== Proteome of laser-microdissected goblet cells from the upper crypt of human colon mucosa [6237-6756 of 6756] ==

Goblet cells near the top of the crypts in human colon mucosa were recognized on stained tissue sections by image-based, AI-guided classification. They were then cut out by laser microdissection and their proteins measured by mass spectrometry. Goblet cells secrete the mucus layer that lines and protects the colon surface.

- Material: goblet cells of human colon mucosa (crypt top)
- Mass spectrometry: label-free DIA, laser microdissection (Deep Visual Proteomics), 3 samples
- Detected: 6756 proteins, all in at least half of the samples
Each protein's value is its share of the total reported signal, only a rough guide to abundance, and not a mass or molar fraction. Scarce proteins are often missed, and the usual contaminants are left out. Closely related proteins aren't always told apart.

MSMO1: 7.7 ppm, detected in 2 of 3; F12: 7.6 ppm, detected in 2 of 3; LMF1: 7.6 ppm, detected in 2 of 3; CCDC91: 7.6 ppm, detected in 2 of 3; GNL3L: 7.6 ppm; SH3RF2: 7.6 ppm, detected in 2 of 3; LCN2: 7.6 ppm, detected in 2 of 3; INO80E: 7.6 ppm, detected in 2 of 3; TRIM22: 7.6 ppm, detected in 2 of 3; FBXL18: 7.6 ppm, detected in 2 of 3; SLC7A5: 7.6 ppm, detected in 2 of 3; SPN: 7.6 ppm; HK3: 7.6 ppm, detected in 2 of 3; UBE2S: 7.5 ppm, detected in 2 of 3; SMNDC1: 7.5 ppm, detected in 2 of 3; MAP3K4: 7.5 ppm, detected in 2 of 3; CXXC1: 7.5 ppm; SOWAHD: 7.5 ppm; TTYH3: 7.5 ppm, detected in 2 of 3; CUL7: 7.5 ppm, detected in 2 of 3; RASAL3: 7.5 ppm, detected in 2 of 3; AKT1: 7.5 ppm; IL37: 7.5 ppm, detected in 2 of 3; EHD3: 7.5 ppm, detected in 2 of 3; ICAM1: 7.5 ppm; IGF1R: 7.5 ppm, detected in 2 of 3; CMIP: 7.4 ppm; TEAD1: 7.4 ppm, detected in 2 of 3; NSUN5: 7.4 ppm; TTMP: 7.4 ppm, detected in 2 of 3.
MFSD9: 7.4 ppm, detected in 2 of 3; CDH5: 7.4 ppm, detected in 2 of 3; CNST: 7.4 ppm, detected in 2 of 3; DPY19L1: 7.4 ppm, detected in 2 of 3; OPRPN: 7.4 ppm, detected in 2 of 3; UBXN7: 7.4 ppm, detected in 2 of 3; ATP11B: 7.4 ppm, detected in 2 of 3; COL21A1: 7.4 ppm, detected in 2 of 3; FBXO4: 7.4 ppm, detected in 2 of 3; ATG2A: 7.4 ppm; SMCR8: 7.4 ppm; TMEM135: 7.4 ppm, detected in 2 of 3; FYTTD1: 7.3 ppm, detected in 2 of 3; HSPA1L: 7.3 ppm, detected in 2 of 3; UBFD1: 7.3 ppm, detected in 2 of 3; PRKAB2: 7.3 ppm, detected in 2 of 3; ABCB6: 7.3 ppm, detected in 2 of 3; OSBPL1A: 7.3 ppm; TMEM259: 7.3 ppm, detected in 2 of 3; IRAK1: 7.3 ppm; SLC41A3: 7.3 ppm, detected in 2 of 3; SLCO2B1: 7.3 ppm; SYBU: 7.3 ppm; TMEM9: 7.3 ppm, detected in 2 of 3; CPNE8: 7.3 ppm, detected in 2 of 3; CWC22: 7.3 ppm; POP4: 7.2 ppm, detected in 2 of 3; PHETA2: 7.2 ppm, detected in 2 of 3; TAF4: 7.2 ppm, detected in 2 of 3; OTUD4: 7.2 ppm, detected in 2 of 3.
LPGAT1: 7.2 ppm, detected in 2 of 3; AKAP8L: 7.2 ppm, detected in 2 of 3; SNX11: 7.2 ppm, detected in 2 of 3; MED30: 7.2 ppm; IL36G: 7.2 ppm, detected in 2 of 3; SCUBE2: 7.2 ppm, detected in 2 of 3; TASOR: 7.2 ppm, detected in 2 of 3; XRCC4: 7.2 ppm, detected in 2 of 3; PIP4K2A: 7.2 ppm, detected in 2 of 3; FAM171A1: 7.2 ppm, detected in 2 of 3; IYD: 7.2 ppm, detected in 2 of 3; PHIP: 7.2 ppm, detected in 2 of 3; EDEM1: 7.1 ppm, detected in 2 of 3; SLC9A9: 7.1 ppm, detected in 2 of 3; BRD7: 7.1 ppm, detected in 2 of 3; MRPL42: 7.1 ppm, detected in 2 of 3; CASP9: 7.1 ppm, detected in 2 of 3; METTL14: 7.1 ppm, detected in 2 of 3; XYLT2: 7.1 ppm, detected in 2 of 3; PPM1L: 7.1 ppm, detected in 2 of 3; PPM1H: 7.1 ppm, detected in 2 of 3; DHX33: 7.1 ppm, detected in 2 of 3; TLR3: 7.1 ppm, detected in 2 of 3; EPN2: 7.1 ppm; TRIM38: 7.1 ppm, detected in 2 of 3; IQGAP3: 7.1 ppm; COMMD6: 7.1 ppm, detected in 2 of 3; CDKN1A: 7.1 ppm, detected in 2 of 3; LDAF1: 7.1 ppm, detected in 2 of 3; TOE1: 7.1 ppm, detected in 2 of 3.
C9orf152: 7 ppm; RXRA: 7 ppm, detected in 2 of 3; PANK2: 7 ppm; IFIT5: 7 ppm; INPP5K: 7 ppm; RBPMS: 7 ppm, detected in 2 of 3; PEDS1: 7 ppm, detected in 2 of 3; POGZ: 7 ppm, detected in 2 of 3; ENPP3: 7 ppm, detected in 2 of 3; TMEM53: 7 ppm, detected in 2 of 3; GDAP2: 7 ppm, detected in 2 of 3; KIAA1143: 6.9 ppm; NOMO2: 6.9 ppm, detected in 2 of 3; MT-CO3: 6.9 ppm; SGCE: 6.9 ppm, detected in 2 of 3; RSBN1L: 6.9 ppm, detected in 2 of 3; ANKRD44: 6.9 ppm, detected in 2 of 3; NFASC: 6.9 ppm, detected in 2 of 3; TIMM10B: 6.9 ppm, detected in 2 of 3; INTS5: 6.9 ppm, detected in 2 of 3; IBTK: 6.9 ppm; FUOM: 6.9 ppm, detected in 2 of 3; HSF1: 6.9 ppm; JPH2: 6.9 ppm, detected in 2 of 3; ATG12: 6.8 ppm, detected in 2 of 3; PIK3CD: 6.8 ppm, detected in 2 of 3; PEAK1: 6.8 ppm, detected in 2 of 3; INTS8: 6.8 ppm, detected in 2 of 3; TTI1: 6.8 ppm, detected in 2 of 3; STX19: 6.8 ppm.
UBE3B: 6.8 ppm; H1-1: 6.8 ppm; KNTC1: 6.8 ppm, detected in 2 of 3; ALOX12: 6.8 ppm, detected in 2 of 3; CCDC61: 6.8 ppm, detected in 2 of 3; CENPB: 6.7 ppm, detected in 2 of 3; DUS1L: 6.7 ppm; RMI2: 6.7 ppm, detected in 2 of 3; HPGDS: 6.7 ppm, detected in 2 of 3; CADM4: 6.7 ppm, detected in 2 of 3; PPP4R2: 6.7 ppm, detected in 2 of 3; MBD1: 6.7 ppm, detected in 2 of 3; DCBLD1: 6.7 ppm, detected in 2 of 3; NVL: 6.7 ppm, detected in 2 of 3; SLC35A3: 6.7 ppm, detected in 2 of 3; TDP1: 6.7 ppm, detected in 2 of 3; IFI30: 6.7 ppm, detected in 2 of 3; ITIH5: 6.7 ppm, detected in 2 of 3; ZFP36L2: 6.7 ppm, detected in 2 of 3; LRRC41: 6.7 ppm; RGS3: 6.6 ppm, detected in 2 of 3; IPO13: 6.6 ppm, detected in 2 of 3; CEP63: 6.6 ppm, detected in 2 of 3; CTCF: 6.6 ppm, detected in 2 of 3; SLC44A3: 6.6 ppm, detected in 2 of 3; RANBP9: 6.6 ppm; SRFBP1: 6.6 ppm, detected in 2 of 3; POLR2G: 6.6 ppm; MTMR10: 6.6 ppm, detected in 2 of 3; ANKRD52: 6.6 ppm, detected in 2 of 3.
NISCH: 6.6 ppm, detected in 2 of 3; C1orf52: 6.6 ppm; CCNT2: 6.5 ppm, detected in 2 of 3; DNAJC15: 6.5 ppm, detected in 2 of 3; PTPN18: 6.5 ppm; DDX49: 6.5 ppm, detected in 2 of 3; PPARG: 6.5 ppm, detected in 2 of 3; CNTROB: 6.5 ppm, detected in 2 of 3; WRAP73: 6.5 ppm, detected in 2 of 3; LRRC8D: 6.5 ppm, detected in 2 of 3; USP33: 6.4 ppm, detected in 2 of 3; SLC12A8: 6.4 ppm, detected in 2 of 3; GPSM2: 6.4 ppm, detected in 2 of 3; MAPKBP1: 6.4 ppm, detected in 2 of 3; MAD2L1BP: 6.4 ppm, detected in 2 of 3; CST1: 6.4 ppm, detected in 2 of 3; INTS14: 6.4 ppm, detected in 2 of 3; TBP: 6.4 ppm, detected in 2 of 3; TGFB1I1: 6.4 ppm, detected in 2 of 3; BRAF: 6.4 ppm, detected in 2 of 3; CPTP: 6.4 ppm, detected in 2 of 3; HMCN1: 6.3 ppm, detected in 2 of 3; PEX16: 6.3 ppm, detected in 2 of 3; ZWILCH: 6.3 ppm, detected in 2 of 3; SDAD1: 6.3 ppm, detected in 2 of 3; ARK2N: 6.3 ppm, detected in 2 of 3; STEEP1: 6.3 ppm, detected in 2 of 3; WDR46: 6.3 ppm, detected in 2 of 3; FCER1G: 6.3 ppm, detected in 2 of 3; MBTD1: 6.3 ppm, detected in 2 of 3.
EXOSC5: 6.2 ppm, detected in 2 of 3; ADRA2A: 6.2 ppm, detected in 2 of 3; SMARCD1: 6.2 ppm, detected in 2 of 3; NOTCH1: 6.2 ppm, detected in 2 of 3; PRR14L: 6.2 ppm, detected in 2 of 3; TTC17: 6.2 ppm, detected in 2 of 3; ANKRD10: 6.2 ppm, detected in 2 of 3; CLK3: 6.2 ppm, detected in 2 of 3; THAP11: 6.2 ppm, detected in 2 of 3; MTERF3: 6.2 ppm, detected in 2 of 3; SIRT6: 6.2 ppm, detected in 2 of 3; CCDC174: 6.2 ppm, detected in 2 of 3; PHF14: 6.2 ppm, detected in 2 of 3; SETD7: 6.2 ppm, detected in 2 of 3; PAN2: 6.2 ppm; SCAP: 6.2 ppm, detected in 2 of 3; MAP1B: 6.2 ppm, detected in 2 of 3; SETMAR: 6.2 ppm; ZDHHC6: 6.1 ppm; RBM38: 6.1 ppm, detected in 2 of 3; HIKESHI: 6.1 ppm, detected in 2 of 3; AP5B1: 6.1 ppm; GSTA4: 6.1 ppm, detected in 2 of 3; FTSJ1: 6.1 ppm, detected in 2 of 3; LIAS: 6.1 ppm, detected in 2 of 3; DVL3: 6.1 ppm, detected in 2 of 3; MAP4K4: 6.1 ppm, detected in 2 of 3; PTPRG: 6.1 ppm, detected in 2 of 3; CUTC: 6.1 ppm, detected in 2 of 3; GAREM1: 6.1 ppm, detected in 2 of 3.
ICOSLG: 6.1 ppm; PTEN: 6.1 ppm, detected in 2 of 3; CDK4: 6.1 ppm, detected in 2 of 3; CRMP1: 6.1 ppm, detected in 2 of 3; BRD3: 6 ppm, detected in 2 of 3; SPRYD7: 6 ppm, detected in 2 of 3; CD3E: 6 ppm, detected in 2 of 3; FGD3: 6 ppm, detected in 2 of 3; HMMR: 6 ppm, detected in 2 of 3; RNF13: 6 ppm, detected in 2 of 3; LIG4: 6 ppm, detected in 2 of 3; CSNK1G1: 6 ppm, detected in 2 of 3; PNISR: 6 ppm, detected in 2 of 3; ZNF24: 6 ppm, detected in 2 of 3; C4B: 6 ppm, detected in 2 of 3; RBMS1: 6 ppm, detected in 2 of 3; DAPK2: 6 ppm, detected in 2 of 3; SEMA4C: 5.9 ppm, detected in 2 of 3; CWC25: 5.9 ppm, detected in 2 of 3; BPGM: 5.9 ppm, detected in 2 of 3; MLST8: 5.9 ppm, detected in 2 of 3; TCF7L2: 5.9 ppm, detected in 2 of 3; RBBP6: 5.9 ppm, detected in 2 of 3; OLFML3: 5.9 ppm, detected in 2 of 3; STK16: 5.9 ppm, detected in 2 of 3; TPBG: 5.9 ppm; DUS2: 5.9 ppm, detected in 2 of 3; HIRA: 5.9 ppm, detected in 2 of 3; PPP2R5B: 5.9 ppm, detected in 2 of 3; LRRC8A: 5.9 ppm, detected in 2 of 3.
POLR1B: 5.8 ppm, detected in 2 of 3; APBB1IP: 5.8 ppm, detected in 2 of 3; SRXN1: 5.8 ppm, detected in 2 of 3; ZER1: 5.8 ppm, detected in 2 of 3; KIF23: 5.8 ppm, detected in 2 of 3; ENTPD2: 5.8 ppm, detected in 2 of 3; ARB2A: 5.8 ppm, detected in 2 of 3; POMGNT1: 5.8 ppm, detected in 2 of 3; BTAF1: 5.8 ppm, detected in 2 of 3; MXRA5: 5.8 ppm; KDM5A: 5.8 ppm, detected in 2 of 3; TRIT1: 5.8 ppm, detected in 2 of 3; TYW1: 5.8 ppm, detected in 2 of 3; NPL: 5.7 ppm, detected in 2 of 3; ADISSP: 5.7 ppm, detected in 2 of 3; ABHD17C: 5.7 ppm; RPP25: 5.7 ppm; KATNA1: 5.7 ppm, detected in 2 of 3; SNCG: 5.7 ppm; IFIT1: 5.7 ppm, detected in 2 of 3; TFDP1: 5.7 ppm, detected in 2 of 3; CAP2: 5.7 ppm, detected in 2 of 3; USP9Y: 5.7 ppm, detected in 2 of 3; AGT: 5.7 ppm, detected in 2 of 3; MCL1: 5.6 ppm, detected in 2 of 3; PTRH1: 5.6 ppm; MED25: 5.6 ppm, detected in 2 of 3; SMG6: 5.6 ppm, detected in 2 of 3; TBC1D22B: 5.6 ppm, detected in 2 of 3; RBMS2: 5.6 ppm, detected in 2 of 3.
MAP3K2: 5.6 ppm, detected in 2 of 3; PCID2: 5.6 ppm, detected in 2 of 3; CD82: 5.6 ppm, detected in 2 of 3; PRKCZ: 5.6 ppm, detected in 2 of 3; EIF2AK4: 5.6 ppm, detected in 2 of 3; RSRC1: 5.6 ppm, detected in 2 of 3; MXRA7: 5.6 ppm; NOP53: 5.6 ppm, detected in 2 of 3; BIN2: 5.5 ppm, detected in 2 of 3; ELP6: 5.5 ppm; TTC33: 5.5 ppm, detected in 2 of 3; MAP2: 5.5 ppm, detected in 2 of 3; MFAP4: 5.5 ppm, detected in 2 of 3; TPX2: 5.5 ppm, detected in 2 of 3; TULP1: 5.5 ppm, detected in 2 of 3; HEMK2: 5.5 ppm, detected in 2 of 3; SDHAF4: 5.5 ppm, detected in 2 of 3; DENND2B: 5.4 ppm, detected in 2 of 3; KIAA0513: 5.4 ppm, detected in 2 of 3; PPP2R2D: 5.4 ppm, detected in 2 of 3; NAF1: 5.4 ppm, detected in 2 of 3; RAB28: 5.4 ppm; MGAT4A: 5.4 ppm, detected in 2 of 3; RAB17: 5.4 ppm, detected in 2 of 3; KDM4A: 5.4 ppm, detected in 2 of 3; PPM1F: 5.4 ppm, detected in 2 of 3; C2orf69: 5.3 ppm, detected in 2 of 3; PROSER2: 5.3 ppm, detected in 2 of 3; EXOG: 5.3 ppm, detected in 2 of 3; PXDN: 5.3 ppm, detected in 2 of 3.
C1orf43: 5.3 ppm, detected in 2 of 3; FADS1: 5.3 ppm, detected in 2 of 3; BRD1: 5.3 ppm; ZNF468: 5.3 ppm, detected in 2 of 3; GCNT1: 5.3 ppm, detected in 2 of 3; NDC1: 5.3 ppm, detected in 2 of 3; CDK5RAP1: 5.3 ppm, detected in 2 of 3; PLXDC2: 5.3 ppm, detected in 2 of 3; ACVRL1: 5.3 ppm; PIAS2: 5.3 ppm; CHTF8: 5.2 ppm, detected in 2 of 3; TAOK1: 5.2 ppm, detected in 2 of 3; ANKRD16: 5.2 ppm, detected in 2 of 3; BTN2A1: 5.2 ppm; USP3: 5.2 ppm, detected in 2 of 3; RUNDC1: 5.2 ppm, detected in 2 of 3; LPCAT1: 5.2 ppm, detected in 2 of 3; POLA2: 5.1 ppm, detected in 2 of 3; NABP2: 5.1 ppm, detected in 2 of 3; SETD1A: 5.1 ppm, detected in 2 of 3; AP1S3: 5.1 ppm, detected in 2 of 3; HAUS4: 5.1 ppm, detected in 2 of 3; IFRD1: 5.1 ppm; MTFR1: 5.1 ppm, detected in 2 of 3; LLPH: 5.1 ppm, detected in 2 of 3; DDX51: 5.1 ppm, detected in 2 of 3; TCAF2: 5.1 ppm, detected in 2 of 3; THY1: 5 ppm, detected in 2 of 3; COL4A6: 5 ppm, detected in 2 of 3; ZYG11B: 5 ppm, detected in 2 of 3.
CASZ1: 5 ppm, detected in 2 of 3; GULP1: 5 ppm, detected in 2 of 3; SMARCAL1: 5 ppm, detected in 2 of 3; OLFML1: 5 ppm, detected in 2 of 3; SETDB1: 5 ppm, detected in 2 of 3; KDM2A: 5 ppm, detected in 2 of 3; ZNF609: 5 ppm, detected in 2 of 3; CDHR1: 5 ppm, detected in 2 of 3; OSBPL7: 5 ppm, detected in 2 of 3; BCO1: 5 ppm, detected in 2 of 3; RCCD1: 5 ppm, detected in 2 of 3; ZNF395: 5 ppm, detected in 2 of 3; SPATS2: 5 ppm; SAPCD2: 4.9 ppm, detected in 2 of 3; SLFN5: 4.9 ppm, detected in 2 of 3; NSMCE3: 4.9 ppm, detected in 2 of 3; MECOM: 4.9 ppm, detected in 2 of 3; DIMT1: 4.9 ppm, detected in 2 of 3; MARK3: 4.9 ppm, detected in 2 of 3; LGR4: 4.9 ppm, detected in 2 of 3; APOC3: 4.9 ppm; LDLR: 4.9 ppm, detected in 2 of 3; PXK: 4.9 ppm, detected in 2 of 3; SMIM26: 4.8 ppm, detected in 2 of 3; CEP170: 4.8 ppm, detected in 2 of 3; FANCI: 4.8 ppm, detected in 2 of 3; PIEZO1: 4.8 ppm, detected in 2 of 3; RIF1: 4.8 ppm, detected in 2 of 3; BLTP1: 4.8 ppm, detected in 2 of 3; TTPA: 4.8 ppm, detected in 2 of 3.
COX18: 4.8 ppm, detected in 2 of 3; CCM2: 4.8 ppm, detected in 2 of 3; PRNP: 4.8 ppm, detected in 2 of 3; AADAC: 4.8 ppm, detected in 2 of 3; WNK4: 4.8 ppm, detected in 2 of 3; APOL1: 4.8 ppm; NCDN: 4.8 ppm, detected in 2 of 3; NUMBL: 4.8 ppm, detected in 2 of 3; NDC80: 4.8 ppm, detected in 2 of 3; STARD13: 4.8 ppm, detected in 2 of 3; SOAT1: 4.8 ppm, detected in 2 of 3; MTMR12: 4.7 ppm, detected in 2 of 3; KLF13: 4.7 ppm, detected in 2 of 3; ATP7A: 4.7 ppm, detected in 2 of 3; IRF8: 4.7 ppm, detected in 2 of 3; MEST: 4.6 ppm, detected in 2 of 3; DCAF5: 4.6 ppm, detected in 2 of 3; NGRN: 4.6 ppm, detected in 2 of 3; UHRF2: 4.6 ppm, detected in 2 of 3; COMMD8: 4.6 ppm, detected in 2 of 3; LIPE: 4.6 ppm, detected in 2 of 3; RERE: 4.6 ppm, detected in 2 of 3; IP6K1: 4.6 ppm, detected in 2 of 3; CEP95: 4.6 ppm, detected in 2 of 3; YPEL5: 4.5 ppm, detected in 2 of 3; CD300A: 4.5 ppm, detected in 2 of 3; BUB1B: 4.5 ppm, detected in 2 of 3; NOM1: 4.5 ppm, detected in 2 of 3; CUSTOS: 4.5 ppm, detected in 2 of 3; PLPP1: 4.5 ppm, detected in 2 of 3.
RASA3: 4.5 ppm, detected in 2 of 3; MED1: 4.4 ppm, detected in 2 of 3; CEP250: 4.4 ppm, detected in 2 of 3; PUS3: 4.4 ppm, detected in 2 of 3; SMG9: 4.4 ppm, detected in 2 of 3; LDB1: 4.4 ppm, detected in 2 of 3; ARR3: 4.4 ppm, detected in 2 of 3; C6orf136: 4.4 ppm, detected in 2 of 3; TAOK2: 4.4 ppm, detected in 2 of 3; PAXIP1: 4.4 ppm, detected in 2 of 3; VPS54: 4.4 ppm, detected in 2 of 3; UBE2J2: 4.4 ppm, detected in 2 of 3; POLR3B: 4.4 ppm, detected in 2 of 3; RCSD1: 4.3 ppm, detected in 2 of 3; ZNF217: 4.3 ppm, detected in 2 of 3; TMEM62: 4.3 ppm, detected in 2 of 3; MLKL: 4.3 ppm, detected in 2 of 3; CWF19L2: 4.3 ppm, detected in 2 of 3; GDPGP1: 4.3 ppm, detected in 2 of 3; BTN3A3: 4.3 ppm, detected in 2 of 3; ATP13A2: 4.3 ppm, detected in 2 of 3; B4GALT7: 4.3 ppm; ARHGEF28: 4.3 ppm, detected in 2 of 3; ASPA: 4.2 ppm, detected in 2 of 3; RNASEH2B: 4.2 ppm, detected in 2 of 3; GRK6: 4.2 ppm, detected in 2 of 3; PSMG4: 4.2 ppm, detected in 2 of 3; KATNB1: 4.2 ppm, detected in 2 of 3; DDX55: 4.2 ppm, detected in 2 of 3; ZNF511: 4.1 ppm, detected in 2 of 3.
SP1: 4.1 ppm, detected in 2 of 3; MOB3B: 4.1 ppm, detected in 2 of 3; PARVG: 4.1 ppm, detected in 2 of 3; TP53BP2: 4.1 ppm, detected in 2 of 3; NFYB: 4.1 ppm, detected in 2 of 3; ITGB3: 4.1 ppm, detected in 2 of 3; DAXX: 4 ppm, detected in 2 of 3; RAPGEF1: 4 ppm; HPSE: 4 ppm, detected in 2 of 3; MGAT3: 4 ppm, detected in 2 of 3; OFD1: 4 ppm, detected in 2 of 3; RSL24D1: 4 ppm, detected in 2 of 3; POLR3E: 4 ppm, detected in 2 of 3; TYSND1: 4 ppm, detected in 2 of 3; CABIN1: 4 ppm, detected in 2 of 3; MSTO1: 4 ppm, detected in 2 of 3; PCSK1: 4 ppm, detected in 2 of 3; RIN3: 3.9 ppm, detected in 2 of 3; SIRT1: 3.9 ppm, detected in 2 of 3; LMBRD2: 3.9 ppm, detected in 2 of 3; RAB3B: 3.9 ppm, detected in 2 of 3; AUTS2: 3.9 ppm, detected in 2 of 3; POLR2F: 3.9 ppm, detected in 2 of 3; STK17B: 3.9 ppm, detected in 2 of 3; TMEM201: 3.8 ppm, detected in 2 of 3; GK5: 3.8 ppm, detected in 2 of 3; METTL5: 3.8 ppm, detected in 2 of 3; CASC3: 3.8 ppm, detected in 2 of 3; SP2: 3.8 ppm, detected in 2 of 3; KIF2C: 3.8 ppm, detected in 2 of 3.
ACBD6: 3.8 ppm, detected in 2 of 3; AP4B1: 3.7 ppm, detected in 2 of 3; WRN: 3.7 ppm, detected in 2 of 3; SUPT7L: 3.7 ppm, detected in 2 of 3; PIP4K2B: 3.7 ppm, detected in 2 of 3; GPD1: 3.7 ppm, detected in 2 of 3; POLR3K: 3.6 ppm, detected in 2 of 3; RB1CC1: 3.6 ppm, detected in 2 of 3; FKBP10: 3.6 ppm, detected in 2 of 3; LPXN: 3.6 ppm, detected in 2 of 3; ZC3H12A: 3.6 ppm, detected in 2 of 3; DSCC1: 3.6 ppm, detected in 2 of 3; NR3C1: 3.6 ppm, detected in 2 of 3; CSRP2: 3.6 ppm, detected in 2 of 3; FEM1B: 3.6 ppm, detected in 2 of 3; ZNF512: 3.6 ppm, detected in 2 of 3; CD48: 3.6 ppm, detected in 2 of 3; ZNFX1: 3.5 ppm, detected in 2 of 3; RHBDD2: 3.5 ppm, detected in 2 of 3; MED17: 3.5 ppm, detected in 2 of 3; RAB39A: 3.5 ppm, detected in 2 of 3; MOSPD2: 3.5 ppm, detected in 2 of 3; EEF1A2: 3.5 ppm, detected in 2 of 3; GASK1B: 3.5 ppm, detected in 2 of 3; ARRB2: 3.4 ppm, detected in 2 of 3; NUDT14: 3.4 ppm, detected in 2 of 3; GIMAP8: 3.4 ppm, detected in 2 of 3; GRAMD2B: 3.4 ppm, detected in 2 of 3; RBP2: 3.4 ppm, detected in 2 of 3; GSTCD: 3.4 ppm, detected in 2 of 3.
ASAP1: 3.3 ppm, detected in 2 of 3; VPS13D: 3.3 ppm, detected in 2 of 3; CD247: 3.2 ppm, detected in 2 of 3; BPIFA1: 3.2 ppm, detected in 2 of 3; CMTR2: 3.2 ppm, detected in 2 of 3; MKLN1: 3.2 ppm, detected in 2 of 3; OGFOD2: 3.2 ppm, detected in 2 of 3; URB2: 3.2 ppm, detected in 2 of 3; C2CD2L: 3.2 ppm, detected in 2 of 3; ZNF687: 3.1 ppm, detected in 2 of 3; REXO4: 3.1 ppm, detected in 2 of 3; PREX1: 3 ppm, detected in 2 of 3; TXNDC11: 3 ppm, detected in 2 of 3; RAB3A: 3 ppm, detected in 2 of 3; NRDE2: 3 ppm, detected in 2 of 3; TDRKH: 2.9 ppm, detected in 2 of 3; CCDC126: 2.9 ppm; MRPL30: 2.9 ppm, detected in 2 of 3; SCG5: 2.9 ppm, detected in 2 of 3; SYNC: 2.8 ppm, detected in 2 of 3; PKN1: 2.8 ppm, detected in 2 of 3; ANG: 2.7 ppm, detected in 2 of 3; FNDC3B: 2.7 ppm, detected in 2 of 3; MYH16: 2.6 ppm, detected in 2 of 3; TONSL: 2.5 ppm, detected in 2 of 3; ERI1: 2.4 ppm, detected in 2 of 3; BCLAF3: 2.4 ppm, detected in 2 of 3; EYA3: 2.4 ppm, detected in 2 of 3; TMEM120A: 2.3 ppm, detected in 2 of 3; RND3: 2.3 ppm, detected in 2 of 3.
CENPX: 2.2 ppm, detected in 2 of 3; ATG4C: 2.2 ppm, detected in 2 of 3; C9orf72: 2.2 ppm, detected in 2 of 3; PDE4D: 2.1 ppm, detected in 2 of 3; RASAL2: 2.1 ppm, detected in 2 of 3; HMGA2: 2 ppm, detected in 2 of 3; ALKBH3: 1.7 ppm, detected in 2 of 3; SECISBP2: 1.5 ppm, detected in 2 of 3; SEZ6L2: 1.5 ppm, detected in 2 of 3; MOCOS: 1.4 ppm, detected in 2 of 3.